XP_020954119.1 (N(G),N(G)-dimethylarginine dimethylaminohydrolase 2) in Sus scrofa

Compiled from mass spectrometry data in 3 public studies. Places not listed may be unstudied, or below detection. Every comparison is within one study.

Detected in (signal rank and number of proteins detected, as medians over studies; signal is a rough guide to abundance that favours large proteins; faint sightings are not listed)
heart  no. 650 of 1700 (1 study)
skeletal muscle  no. 870 of 1800 (2 studies, 860 to 890)
skeletal muscle (upper arm)  no. 880 of 1600 (1 study)
skeletal muscle (thigh)  no. 920 of 1700 (1 study)
muscle satellite cells  no. 1300 of 2700 (1 study)

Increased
differentiated vs proliferating, DMD [satellite cells isolated from skeletal muscle of 3-day-old pigs and expanded in culture]: 1.8-fold (n=4)